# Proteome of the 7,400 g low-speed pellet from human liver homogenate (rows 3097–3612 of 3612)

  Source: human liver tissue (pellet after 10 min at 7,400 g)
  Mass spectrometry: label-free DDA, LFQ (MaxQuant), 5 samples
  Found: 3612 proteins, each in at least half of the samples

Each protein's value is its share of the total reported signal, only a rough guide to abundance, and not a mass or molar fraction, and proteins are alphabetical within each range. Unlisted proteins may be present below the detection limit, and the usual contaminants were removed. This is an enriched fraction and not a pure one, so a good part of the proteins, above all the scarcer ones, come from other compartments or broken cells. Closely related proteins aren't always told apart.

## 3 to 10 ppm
ACOT12; ACTR10; ACY3; ADSL; AFM; AGO2; AHCTF1; AKAP12; AKAP8; ALG11; ANG; ANO6.
ANXA13; AP3M1; APOM; ARAP1; ARFGAP3; ARSB; AS3MT; ASCC2; ATP6V1C1; ATP6V1F; ATP6V1H; ATXN2.
B3GAT3; BACC1; BCAS2; BCAS3; BNIP3; BPNT2; CARS1; CASKIN2; CDKN2AIP; CELF1; CFAP99; CHERP.
CHMP2B; CMC4; COBL; COIL; COMMD10; COMMD5; COQ10B; CPSF2; CRNKL1; CSRP2; CTCF; CUL5.
DCAF1; DCPS; DDB2; DDO; DDX47; DERL2; DHX16; DHX29; DHX36; DIS3; DNAJC1; DOCK2.
DPF2; DPY19L1; DPY30; DR1; DRG2; DTYMK; EBNA1BP2; ECSIT; EDC4; EFL1; EIF2B1; EIF2B3.
EIF2B5; EIF4E2; ELOVL2; EMC10; EMC2; EMC3; EML3; ENTPD1; ENY2; EPDR1; EPS15L1; ERBB2.
ERBIN; ERCC5; EXOC7; EXOC8; EXOSC9; F13A1; FAM234A; FAM3C; FAM98C; FAS; FBXO7; FEN1.
FHIP2A; FNBP1L; FOLR2; GART; GBA3; GGCT; GK/GK3; GLTPD2; GMFB; GOLGA3; GOSR2; GPD2.
GRAMD4; HDDC3; HDHD2; HEXIM1; HLA-DPB1; HLA-E; HOOK1; HSCB; HSPA12B; IFIT1; IGF2R; IGFBP1.
IGLV1-51; IKBIP; ILKAP; INHBC; INPP5K; IQSEC1; ITGA9; ITGAV; IWS1; KIF13B; KLC4; LAMTOR2.
LARP1; LARP7; LAS1L; LIG3; LILRB5; LSM3; MAN2B2; MAN2C1; MAPK3; MARCKSL1; MBLAC2; MDN1.
MFN1; MGAT2; MKKS; MMRN2; MOCOS; MRI1; MRPL14; MRPL21; MRPL22; MRPL24; MRPS10; MRPS16.
MRPS18A; MRPS18B; MRPS23; MRPS7; MRPS9; MTO1; MYCBP; NAA10; NCF1/NCF1C/NCF1B; NCKAP1L; NELFB; NHLRC3.
NIBAN2; NME6; NR2F6; NSUN2; NT5DC1; NUBP2; NUDT7; NUP153; NUP188; NUP214; OARD1; OAS1.
OVCA2; PADI4; PARP12; PBDC1; PCID2; PCNA; PCNT; PELO; PEX10; PFKM; PIP4K2B; PIP4K2C.
PISD; PKN2; PLEKHA5; PLPP6; PPAN; PPFIA1; PPIH; PPP1CC; PPP1R21; PPP1R8; PPP2R5A; PPP2R5D.
PPP3CB; PPP5C; PPP6C; PRG2; PRKACB; PRORP; PRPF3; PRPF38A; PRPH; PTPA; PWP2; PYCARD.
PZP; QRICH1; RAB12; RAB3GAP2; RABL3; RALGAPB; RBM12B; RBMXL1; RCN2; RETREG2; RNF40; ROCK2.
RP2; RPA3; RPTOR; RRAGC/RRAGD; RRAS; RRP8; RRP9; RTCA; SDCBP; SELENOS; SEPTIN4; SGSH.
SH2D4A; SLC25A25; SLC27A1; SLC2A9; SLC33A1; SLC9B2; SMAD4; SMIM12; SMPD1; SNF8; SNX17; SNX4.
SOD3; SRCIN1; SRPK1; SRSF11; STX5; SUGT1; SULT1A2; SULT1E1; TBC1D15; TEX10; TFB1M; THOC2.
THOC7; THOP1; TIMM10B; TIMM21; TMBIM1; TMEM222; TMEM41B; TMEM47; TOM1L1; TOR1B; TPD52L1; TRAM2.
TRIM26; TRIQK; TUBGCP2; TXNRD1; UACA; UBA7; UBAC2; UBAP2L; UBE2M; UBQLN2; UBQLN4; UBXN1.
UCHL3; UPF2; UQCC1; USE1; VPS33A; VPS50; VSNL1; VTA1; VTI1B; WBP2; WDR3; WDR43.
WDR82; WWP1; XAB2; XPNPEP2; YBX3; YIPF5; ZC3H14.

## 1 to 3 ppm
AAR2; ABCA1; ABRACL; ACAP2; ACP6; ADIRF; AGA; AKAP8L; AKT1; ALG3; ANTXR2; AP3S1; APOA5; AQP11; AQP9; ARHGAP4.
ATM; ATRN; BCCIP; BMS1; BOP1; BPGM; C19orf53; C2CD5; CCDC93; CCNK; CD46; CEBPB; CEBPZOS; CHMP1A; CHN2; CLASP2.
CLTCL1; COMMD7; CRYM; CUX1; CYP4F22; CZIB; DCTN3; DCTN4; DEPTOR; DNAJB2; DOCK1; DOCK10; DOCK4; DUT; DYNLT1; EEPD1.
EMG1; EPS8; ERI3; EXOSC10; FASTKD2; FKBP15; GALK2; GCA; GIMAP8; GNG2; GPT2; GPX3; GSTM1; GYPA; H2AC6/H2AC14/H2AC12/…; HECTD1.
HGS; HIP1; HLA-DQA2; HNF1A; HSPA13; HSPB6; HTT; IDNK; IDUA; IFI35; IGHV4-34; INTS14; INTS4; INTS5; IPO7; KIAA2013.
LAMA4; LAMB1; LCLAT1; LRBA; LRRC41; LSM1; LYAR; LYRM1; LZIC; MAD1L1; MAP2K2; MAP2K3; MAP2K4; MED23; MFAP4; MFF.
MINK1; MMS19; MOB1A/MOB1B; MON2; MRPL41; MRPL50; MRPL53; MRPL9; MRPS30; MRPS5; MRTO4; MYL12B; N4BP2L1; NAA50; NACC1/NACC2; NAT2.
NBN; NCKIPSD; NEXN; NGEF; NIF3L1; NLE1; NMD3; NOC4L; NOL7; NR2F2/NR2F1; NRP1; OGT; OIT3; OPTN; PCBD2; PCDH1.
PEX1; PEX12; PFDN6; PGS1; PIGO; PLCB3; PLCD1; PMM2; POLR2J3/POLR2J2/POLR2J; PPP2R1B; PRPSAP2; PSMD9; PTPN6; PTTG1IP; RAB2B; RAB3GAP1.
RAB9A; RBM26/RBM27; RBM4/RBM4B; RETN; RIC8A; RIGI; RING1; ROMO1; SCAF11; SCAF4; SCAMP1; SCFD2; SDC2; SIGLEC9; SLC17A5; SLC23A1.
SLC25A40; SLC25A44; SLC44A2; SMAD2; SMIM7; SNX27; SPAG9; SPHK2; SRI; STARD5; STING1; STK25; STX12; SUMO1; SVIL; THOC1.
TMEM106B; TMEM175; TMEM176A; TMX2; TPRN; TRADD; TRAPPC11; TRIM14; TRIP4; TRMT1L; TRMT61B; TUBGCP3; UBA5; UBA6; UBE2J1; UQCC5.
UROD; USP10; USP12; UTP15; VWF; WASHC2C; WASL; WDR12; WDR44.

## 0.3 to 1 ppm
CMTR1; GCH1; HOOK3; MKRN2; MTIF2; PSMG1; RTKN; VBP1.